# ATP-dependent Clp protease proteolytic subunit (clpP), Yersinia pestis

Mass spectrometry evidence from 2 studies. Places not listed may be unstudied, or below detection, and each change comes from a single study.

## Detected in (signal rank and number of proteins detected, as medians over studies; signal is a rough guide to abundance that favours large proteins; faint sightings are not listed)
cultured cells [rank 290 of 1600 (1 study)]
flea proventriculus (Yersinia pestis with Xenopsylla cheopis) [rank 360 of 1300 (1 study)]

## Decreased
hdfR deletion vs wild type, grown at 37 °C — Yersinia pestis KIM10+ grown in LB broth at 37 °C to mid-exponential phase — 1.7x (n=5)